## N-Methyl-D-aspartic acid

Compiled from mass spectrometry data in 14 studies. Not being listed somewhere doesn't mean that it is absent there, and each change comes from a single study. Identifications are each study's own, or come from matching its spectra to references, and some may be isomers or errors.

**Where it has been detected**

* blood plasma (Homo sapiens); 3 studies
* urine (Homo sapiens); 2 studies
* uterine fluid (Bos taurus); 1 study
* keratinocytes (Homo sapiens); 1 study
* feces (Homo sapiens); 1 study
* liver (Macaca fascicularis); 1 study
* hepatic portal vein serum (Macaca fascicularis); 1 study
* CD8 T cells (Mus musculus); 1 study
* cerebrospinal fluid (Mus musculus); 1 study
* extensor digitorum longus muscle (Mus musculus); 1 study
* soleus muscle (Mus musculus); 1 study
* stromatolite mat (microbial community); 1 study

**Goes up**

* Blautia coccoides culture vs uninoculated medium [culture supernatant of Blautia coccoides grown anaerobically in modified BHI broth vs uninoculated modified BHI broth processed like culture supernatants]: 12-fold (n=4)

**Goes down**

* anoxia (0.1% O2) vs normoxia (21% O2) [human HCT-116 colorectal cancer cells, aqueous-phase metabolite extract]: 2.1-fold (n=10)